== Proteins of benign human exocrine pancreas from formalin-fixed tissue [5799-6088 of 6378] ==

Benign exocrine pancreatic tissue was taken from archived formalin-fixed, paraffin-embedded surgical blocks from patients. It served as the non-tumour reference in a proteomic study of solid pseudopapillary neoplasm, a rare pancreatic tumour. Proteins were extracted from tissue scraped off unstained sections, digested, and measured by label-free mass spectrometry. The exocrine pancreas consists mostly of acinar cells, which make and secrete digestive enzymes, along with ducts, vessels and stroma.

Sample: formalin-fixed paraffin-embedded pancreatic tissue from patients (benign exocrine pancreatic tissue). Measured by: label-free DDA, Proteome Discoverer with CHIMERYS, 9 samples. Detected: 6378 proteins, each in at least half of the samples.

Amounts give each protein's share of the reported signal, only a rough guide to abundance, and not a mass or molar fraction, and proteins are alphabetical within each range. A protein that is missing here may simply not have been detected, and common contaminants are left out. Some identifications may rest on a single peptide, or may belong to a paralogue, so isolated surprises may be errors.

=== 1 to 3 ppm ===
ABCA1 (Phospholipid-transporting ATPase ABCA1) [O95477]
ABCA2 (ATP-binding cassette sub-family A member 2) [Q9BZC7]
ABCC10 (ATP-binding cassette sub-family C member 10) [Q5T3U5]
ABHD15 (Protein ABHD15) [Q6UXT9]
ADAP1 (Arf-GAP with dual PH domain-containing protein 1) [O75689]
ADCY2 (Adenylate cyclase type 2) [Q08462]
ADCY3 (Adenylate cyclase type 3) [O60266]
ADD2 (Beta-adducin) [P35612]
ADGRL2 (Adhesion G protein-coupled receptor L2) [O95490]
ALKBH5 (RNA demethylase ALKBH5) [Q6P6C2]
ANKRD44 (Serine/threonine-protein phosphatase 6 regulatory ankyrin repeat subunit B) [Q8N8A2]
AP4E1 (AP-4 complex subunit epsilon-1) [Q9UPM8]
ARG2 (Arginase-2, mitochondrial) [P78540]
ARHGEF37 (Rho guanine nucleotide exchange factor 37) [A1IGU5]
ARIH2 (E3 ubiquitin-protein ligase ARIH2) [O95376]
ATE1 (Arginyl-tRNA--protein transferase 1) [O95260]
ATP11B (Phospholipid-transporting ATPase IF) [Q9Y2G3]
ATXN1L (Ataxin-1-like) [P0C7T5]
BAD (Bcl2-associated agonist of cell death) [Q92934]
BBS2 (BBSome complex member BBS2) [Q9BXC9]
BCAS1 (Breast carcinoma-amplified sequence 1) [O75363]
BRWD1 (Bromodomain and WD repeat-containing protein 1) [Q9NSI6]
C4orf33 (UPF0462 protein C4orf33) [Q8N1A6]
CADPS2 (Calcium-dependent secretion activator 2) [Q86UW7]
CALB1 (Calbindin) [P05937]
CASR (Extracellular calcium-sensing receptor) [P41180]
CCDC51 (Mitochondrial potassium channel) [Q96ER9]
CCDC80 (Coiled-coil domain-containing protein 80) [Q76M96]
CD93 (Complement component C1q receptor) [Q9NPY3]
CDC42EP5 (Cdc42 effector protein 5) [Q6NZY7]
CDCP1 (CUB domain-containing protein 1) [Q9H5V8]
CDK13 (Cyclin-dependent kinase 13) [Q14004]
CDK7 (Cyclin-dependent kinase 7) [P50613]
CEACAM5 (Cell adhesion molecule CEACAM5) [P06731]
CEP131 (Centrosomal protein of 131 kDa) [Q9UPN4]
CEP97 (Centrosomal protein of 97 kDa) [Q8IW35]
CFDP1 (Craniofacial development protein 1) [Q9UEE9]
CFP (Properdin) [P27918]
CHI3L1 (Chitinase-3-like protein 1) [P36222]
CHKB (Choline/ethanolamine kinase) [Q9Y259]
CLIC3 (Chloride intracellular channel protein 3) [O95833]
CLIC6 (Chloride intracellular channel protein 6) [Q96NY7]
CLN3 (Battenin) [Q13286]
CMIP (C-Maf-inducing protein) [Q8IY22]
CNTN1 (Contactin-1) [Q12860]
COL6A5 (Collagen alpha-5(VI) chain) [A8TX70]
COL8A1 (Collagen alpha-1(VIII) chain) [P27658]
COQ10B (Coenzyme Q-binding protein COQ10 homolog B, mitochondrial) [Q9H8M1]
CPEB4 (Cytoplasmic polyadenylation element-binding protein 4) [Q17RY0]
CPN2 (Carboxypeptidase N subunit 2) [P22792]
CRP (C-reactive protein) [P02741]
CYRIA (CYFIP-related Rac1 interactor A) [Q9H0Q0]
DCLK1 (Serine/threonine-protein kinase DCLK1) [O15075]
DGKH (Diacylglycerol kinase eta) [Q86XP1]
DHX8 (ATP-dependent RNA helicase DHX8) [Q14562]
DIS3L2 (DIS3-like exonuclease 2) [Q8IYB7]
DNAJB14 (DnaJ homolog subfamily B member 14) [Q8TBM8]
DNAJB2 (DnaJ homolog subfamily B member 2) [P25686]
DPCD (Protein DPCD) [Q9BVM2]
DPP10 (Inactive dipeptidyl peptidase 10) [Q8N608]
EFNB3 (Ephrin-B3) [Q15768]
EOGT (EGF domain-specific O-linked N-acetylglucosamine transferase) [Q5NDL2]
EPN2 (Epsin-2) [O95208]
ERBB2 (Receptor tyrosine-protein kinase erbB-2) [P04626]
ERBIN (Erbin) [Q96RT1]
ESAM (Endothelial cell-selective adhesion molecule) [Q96AP7]
ETV6 (Transcription factor ETV6) [P41212]
F7 (Coagulation factor VII) [P08709]
FAM174A (Membrane protein FAM174A) [Q8TBP5]
FAM210B (Protein FAM210B, mitochondrial) [Q96KR6]
FAM78B (Protein FAM78B) [Q5VT40]
FASTKD2 (FAST kinase domain-containing protein 2, mitochondrial) [Q9NYY8]
FBLN7 (Fibulin-7) [Q53RD9]
FMR1 (Fragile X messenger ribonucleoprotein 1) [Q06787]
FNTB (Protein farnesyltransferase subunit beta) [P49356]
FSD1L (FSD1-like protein) [Q9BXM9]
FUT3 (3-galactosyl-N-acetylglucosaminide 4-alpha-L-fucosyltransferase FUT3) [P21217]
GAB1 (GRB2-associated-binding protein 1) [Q13480]
GALC (Galactocerebrosidase) [P54803]
GBP4 (Guanylate-binding protein 4) [Q96PP9]
GCC2 (GRIP and coiled-coil domain-containing protein 2) [Q8IWJ2]
GDAP1L1 (Ganglioside-induced differentiation-associated protein 1-like 1) [Q96MZ0]
GDPGP1 (GDP-D-glucose phosphorylase 1) [Q6ZNW5]
GEMIN4 (Gem-associated protein 4) [P57678]
GLI3 (Transcriptional activator GLI3) [P10071]
GLYCTK (Glycerate kinase) [Q8IVS8]
GNAZ (Guanine nucleotide-binding protein G(z) subunit alpha) [P19086]
GOLGA1 (Golgin subfamily A member 1) [Q92805]
GORASP1 (Golgi reassembly-stacking protein 1) [Q9BQQ3]
GPAA1 (GPI-anchor transamidase component GPAA1) [O43292]
GPX7 (Glutathione peroxidase 7) [Q96SL4]
GSTM4 (Glutathione S-transferase Mu 4) [Q03013]
GTF2E1 (General transcription factor IIE subunit 1) [P29083]
GTF3C3 (General transcription factor 3C polypeptide 3) [Q9Y5Q9]
GUCY1B1 (Guanylate cyclase soluble subunit beta-1) [Q02153]
GULP1 (PTB domain-containing engulfment adapter protein 1) [Q9UBP9]
HEATR6 (HEAT repeat-containing protein 6) [Q6AI08]
HECW2 (E3 ubiquitin-protein ligase HECW2) [Q9P2P5]
HEMK2 (Methyltransferase HEMK2) [Q9Y5N5]
HGH1 (Protein HGH1 homolog) [Q9BTY7]
HIGD2A (HIG1 domain family member 2A, mitochondrial) [Q9BW72]
HLA-DQA1 (HLA class II histocompatibility antigen, DQ alpha 1 chain) [P01909]
HLTF (Helicase-like transcription factor) [Q14527]
HMG20A (High mobility group protein 20A) [Q9NP66]
ICMT (Protein-S-isoprenylcysteine O-methyltransferase) [O60725]
IFI30 (Gamma-interferon-inducible lysosomal thiol reductase) [P13284]
IFIT1 (Antiviral innate immune response effector IFIT1) [P09914]
IFIT3 (Interferon-induced protein with tetratricopeptide repeats 3) [O14879]
IFT20 (Intraflagellar transport protein 20 homolog) [Q8IY31]
IGF2BP3 (Insulin-like growth factor 2 mRNA-binding protein 3) [O00425]
IGHV3-64D (Immunoglobulin heavy variable 3-64D) [A0A0J9YX35]
IGKV1-8 (Immunoglobulin kappa variable 1-8) [A0A0C4DH67]
IGLV2-11 (Immunoglobulin lambda variable 2-11) [P01706]
IGLV2-23 (Immunoglobulin lambda variable 2-23) [P01705]
INHBE (Inhibin beta E chain) [P58166]
IPO8 (Importin-8) [O15397]
IRS2 (Insulin receptor substrate 2) [Q9Y4H2]
ISLR (Immunoglobulin superfamily containing leucine-rich repeat protein) [O14498]
ISY1 (Pre-mRNA-splicing factor ISY1 homolog) [Q9ULR0]
ITCH (E3 ubiquitin-protein ligase Itchy homolog) [Q96J02]
ITGAX (Integrin alpha-X) [P20702]
ITGB6 (Integrin beta-6) [P18564]
JCAD (Junctional cadherin 5-associated protein) [Q9P266]
JMJD7 (Bifunctional peptidase and (3S)-lysyl hydroxylase JMJD7) [P0C870]
KCNAB2 (Voltage-gated potassium channel subunit beta-2) [Q13303]
KIAA1671 (Uncharacterized protein KIAA1671) [Q9BY89]
L1CAM (Neural cell adhesion molecule L1) [P32004]
L3HYPDH (Trans-3-hydroxy-L-proline dehydratase) [Q96EM0]
LAMC2 (Laminin subunit gamma-2) [Q13753]
LARP7 (La-related protein 7) [Q4G0J3]
LDHAL6A (L-lactate dehydrogenase A-like 6A) [Q6ZMR3]
LDLRAP1 (Low density lipoprotein receptor adapter protein 1) [Q5SW96]
LIMCH1 (LIM and calponin homology domains-containing protein 1) [Q9UPQ0]
LONP2 (Lon protease homolog 2, peroxisomal) [Q86WA8]
LRRC1 (Leucine-rich repeat-containing protein 1) [Q9BTT6]
LUZP1 (Leucine zipper protein 1) [Q86V48]
MAMDC2 (MAM domain-containing protein 2) [Q7Z304]
MAN1B1 (Endoplasmic reticulum mannosyl-oligosaccharide 1,2-alpha-mannosidase) [Q9UKM7]
MAP4K5 (Mitogen-activated protein kinase kinase kinase kinase 5) [Q9Y4K4]
MCC (Colorectal mutant cancer protein) [P23508]
MCF2L (Guanine nucleotide exchange factor DBS) [O15068]
MCM6 (DNA replication licensing factor MCM6) [Q14566]
MEAF6 (Chromatin modification-related protein MEAF6) [Q9HAF1]
MEP1B (Meprin A subunit beta) [Q16820]
MEST (Mesoderm-specific transcript homolog protein) [Q5EB52]
MIER1 (Mesoderm induction early response protein 1) [Q8N108]
MLF2 (Myeloid leukemia factor 2) [Q15773]
MLLT11 (Protein AF1q) [Q13015]
MPC1 (Mitochondrial pyruvate carrier 1) [Q9Y5U8]
MRGBP (MRG/MORF4L-binding protein) [Q9NV56]
MRM1 (rRNA methyltransferase 1, mitochondrial) [Q6IN84]
MRPL14 (Large ribosomal subunit protein uL14m) [Q6P1L8]
MRPL40 (Large ribosomal subunit protein mL40) [Q9NQ50]
MRPS30 (Large ribosomal subunit protein mL65) [Q9NP92]
MSLN (Mesothelin) [Q13421]
MSMO1 (Methylsterol monooxygenase 1) [Q15800]
MTMR14 (Phosphatidylinositol-3,5-bisphosphate 3-phosphatase MTMR14) [Q8NCE2]
MUC6 (Mucin-6) [Q6W4X9]
NACAD (NAC-alpha domain-containing protein 1) [O15069]
NADK (NAD kinase) [O95544]
NECAB2 (N-terminal EF-hand calcium-binding protein 2) [Q7Z6G3]
NKD1 (Protein naked cuticle homolog 1) [Q969G9]
NMT2 (Glycylpeptide N-tetradecanoyltransferase 2) [O60551]
NOC3L (Nucleolar complex protein 3 homolog) [Q8WTT2]
NOL6 (Nucleolar protein 6) [Q9H6R4]
NOVA2 (RNA-binding protein Nova-2) [Q9UNW9]
NPC1 (NPC intracellular cholesterol transporter 1) [O15118]
NPM3 (Nucleoplasmin-3) [O75607]
OR4K3 (Olfactory receptor 4K3) [Q96R72]
ORC3 (Origin recognition complex subunit 3) [Q9UBD5]
ORC5 (Origin recognition complex subunit 5) [O43913]
OSCP1 (Protein OSCP1) [Q8WVF1]
PAAF1 (Proteasomal ATPase-associated factor 1) [Q9BRP4]
PABPC4L (Polyadenylate-binding protein 4-like) [P0CB38]
PACS2 (Phosphofurin acidic cluster sorting protein 2) [Q86VP3]
PALS1 (Protein PALS1) [Q8N3R9]
PCLO (Protein piccolo) [Q9Y6V0]
PECR (Peroxisomal trans-2-enoyl-CoA reductase) [Q9BY49]
PEG10 (Retrotransposon-derived protein PEG10) [Q86TG7]
PEX16 (Peroxisomal membrane protein PEX16) [Q9Y5Y5]
PEX3 (Peroxisomal biogenesis factor 3) [P56589]
PGAP1 (GPI inositol-deacylase) [Q75T13]
PGAP4 (GPI-N-acetylgalactosamine transferase PGAP4) [Q9BRR3]
PKN1 (Serine/threonine-protein kinase N1) [Q16512]
PLEKHA2 (Pleckstrin homology domain-containing family A member 2) [Q9HB19]
POGZ (Pogo transposable element with ZNF domain) [Q7Z3K3]
POLR2G (DNA-directed RNA polymerase II subunit RPB7) [P62487]
POMGNT2 (Protein O-linked-mannose beta-1,4-N-acetylglucosaminyltransferase 2) [Q8NAT1]
PPCDC (Phosphopantothenoylcysteine decarboxylase) [Q96CD2]
PPM1L (Protein phosphatase 1L) [Q5SGD2]
PPP1R14A (Protein phosphatase 1 regulatory subunit 14A) [Q96A00]
PRNP (Major prion protein) [P04156]
PRORP (Mitochondrial ribonuclease P catalytic subunit) [O15091]
PRPF38B (Pre-mRNA-splicing factor 38B) [Q5VTL8]
PRRC2B (Protein PRRC2B) [Q5JSZ5]
PSME4 (Proteasome activator complex subunit 4) [Q14997]
PTPDC1 (Protein tyrosine phosphatase domain-containing protein 1) [A2A3K4]
PTPMT1 (Phosphatidylglycerophosphatase and protein-tyrosine phosphatase 1) [Q8WUK0]
PVR (Poliovirus receptor) [P15151]
QTRT2 (Queuine tRNA-ribosyltransferase accessory subunit 2) [Q9H974]
RAB23 (Ras-related protein Rab-23) [Q9ULC3]
RAB28 (Ras-related protein Rab-28) [P51157]
RAB31 (Ras-related protein Rab-31) [Q13636]
RAB38 (Ras-related protein Rab-38) [P57729]
RAB3B (Ras-related protein Rab-3B) [P20337]
RAPH1 (Ras-associated and pleckstrin homology domains-containing protein 1) [Q70E73]
RBM45 (RNA-binding protein 45) [Q8IUH3]
RETREG2 (Reticulophagy regulator 2) [Q8NC44]
RFC1 (Replication factor C subunit 1) [P35251]
RMND1 (Required for meiotic nuclear division protein 1 homolog) [Q9NWS8]
RNF25 (E3 ubiquitin-protein ligase RNF25) [Q96BH1]
RPP38 (Ribonuclease P protein subunit p38) [P78345]
RPS6KA4 (Ribosomal protein S6 kinase alpha-4) [O75676]
RRM2B (Ribonucleoside-diphosphate reductase subunit M2 B) [Q7LG56]
RSBN1 (Lysine-specific demethylase 9) [Q5VWQ0]
RTL1 (Retrotransposon-like protein 1) [A6NKG5]
RUNX2 (Runt-related transcription factor 2) [Q13950]
SCEL (Sciellin) [O95171]
SDE2 (Splicing regulator SDE2) [Q6IQ49]
SELENOI (Ethanolaminephosphotransferase 1) [Q9C0D9]
SEMA3B (Semaphorin-3B) [Q13214]
SGCD (Delta-sarcoglycan) [Q92629]
SGCE (Epsilon-sarcoglycan) [O43556]
SHROOM2 (Protein Shroom2) [Q13796]
SIN3B (Paired amphipathic helix protein Sin3b) [O75182]
SIPA1 (Signal-induced proliferation-associated protein 1) [Q96FS4]
SMDT1 (Essential MCU regulator, mitochondrial) [Q9H4I9]
SMG9 (Nonsense-mediated mRNA decay factor SMG9) [Q9H0W8]
SMN1 (Survival motor neuron protein) [Q16637]
SNCA (Alpha-synuclein) [P37840]
SNPH (Syntaphilin) [O15079]
SRGAP2 (SLIT-ROBO Rho GTPase-activating protein 2) [O75044]
SSU72 (RNA polymerase II subunit A C-terminal domain phosphatase SSU72) [Q9NP77]
ST8SIA3 (Alpha-N-acetylneuraminate alpha-2,8-sialyltransferase ST8SIA3) [O43173]
STARD3NL (STARD3 N-terminal-like protein) [O95772]
STARD7 (StAR-related lipid transfer protein 7, mitochondrial) [Q9NQZ5]
SUDS3 (Sin3 histone deacetylase corepressor complex component SDS3) [Q9H7L9]
SUPT7L (STAGA complex 65 subunit gamma) [O94864]
SURF6 (Surfeit locus protein 6) [O75683]
SYDE1 (Rho GTPase-activating protein SYDE1) [Q6ZW31]
TBX3 (T-box transcription factor TBX3) [O15119]
TECPR1 (Tectonin beta-propeller repeat-containing protein 1) [Q7Z6L1]
THEM4 (Acyl-coenzyme A thioesterase THEM4) [Q5T1C6]
TIGAR (Fructose-2,6-bisphosphatase TIGAR) [Q9NQ88]
TIMM21 (Mitochondrial import inner membrane translocase subunit Tim21) [Q9BVV7]
TIMM23 (Mitochondrial import inner membrane translocase subunit Tim23) [O14925]
TMEM209 (Transmembrane protein 209) [Q96SK2]
TMEM259 (Membralin) [Q4ZIN3]
TMEM63B (Mechanosensitive cation channel TMEM63B) [Q5T3F8]
TMEM9 (Proton-transporting V-type ATPase complex assembly regulator TMEM9) [Q9P0T7]
TOR1B (Torsin-1B) [O14657]
TOR4A (Torsin-4A) [Q9NXH8]
TPRG1L (Tumor protein p63-regulated gene 1-like protein) [Q5T0D9]
TRAF2 (TNF receptor-associated factor 2) [Q12933]
TRAPPC12 (Trafficking protein particle complex subunit 12) [Q8WVT3]
TRIM16 (Tripartite motif-containing protein 16) [O95361]
TRIM24 (Transcription intermediary factor 1-alpha) [O15164]
TRIM33 (E3 ubiquitin-protein ligase TRIM33) [Q9UPN9]
TRIM47 (E3 ubiquitin-protein ligase TRIM47) [Q96LD4]
TRMT11 (tRNA (guanine(10)-N(2))-methyltransferase TRMT11) [Q7Z4G4]
TRUB1 (Pseudouridylate synthase TRUB1) [Q8WWH5]
TSPYL1 (Testis-specific Y-encoded-like protein 1) [Q9H0U9]
TSPYL5 (Testis-specific Y-encoded-like protein 5) [Q86VY4]
TTC28 (Tetratricopeptide repeat protein 28) [Q96AY4]
TTC39C (Tetratricopeptide repeat protein 39C) [Q8N584]
TTI1 (TELO2-interacting protein 1 homolog) [O43156]
TUBA8 (Tubulin alpha-8 chain) [Q9NY65]
UBE2D1 (Ubiquitin-conjugating enzyme E2 D1) [P51668]
UBE2D2 (Ubiquitin-conjugating enzyme E2 D2) [P62837]
UBTD2 (Ubiquitin domain-containing protein 2) [Q8WUN7]
ULK3 (Serine/threonine-protein kinase ULK3) [Q6PHR2]
UNC93B1 (Protein unc-93 homolog B1) [Q9H1C4]
URGCP (Up-regulator of cell proliferation) [Q8TCY9]
USP22 (Ubiquitin carboxyl-terminal hydrolase 22) [Q9UPT9]
USP34 (Ubiquitin carboxyl-terminal hydrolase 34) [Q70CQ2]
USP9Y (Ubiquitin carboxyl-terminal hydrolase 9Y) [O00507]
UXT (Protein UXT) [Q9UBK9]
VMP1 (Vacuole membrane protein 1) [Q96GC9]
VWA7 (von Willebrand factor A domain-containing protein 7) [Q9Y334]
WDFY3 (WD repeat and FYVE domain-containing protein 3) [Q8IZQ1]
WDR26 (WD repeat-containing protein 26) [Q9H7D7]
WDR45 (WD repeat domain phosphoinositide-interacting protein 4) [Q9Y484]
WNT5A (Protein Wnt-5a) [P41221]
WWP2 (NEDD4-like E3 ubiquitin-protein ligase WWP2) [O00308]
XDH (Xanthine dehydrogenase/oxidase) [P47989]
YRDC (Threonylcarbamoyl-AMP synthase) [Q86U90]
ZDHHC13 (Palmitoyltransferase ZDHHC13) [Q8IUH4]
ZNF185 (Zinc finger protein 185) [O15231]
ZNF579 (Zinc finger protein 579) [Q8NAF0]
ZPR1 (Zinc finger protein ZPR1) [O75312]